Title: TPM4 Tropomyosin 4 in Felis catus

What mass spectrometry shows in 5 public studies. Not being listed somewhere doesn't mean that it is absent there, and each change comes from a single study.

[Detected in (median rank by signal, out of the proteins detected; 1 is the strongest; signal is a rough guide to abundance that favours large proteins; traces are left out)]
* brain; #370 of 1300 (1 study)
* blood serum; #450 of 1600 (1 study)
* renal medulla; #760 of 2400 (1 study)
* renal cortex; #930 of 2600 (1 study)
* oocytes; #1000 of 3200 (1 study)
* connective tissue; #1200 of 1800 (1 study)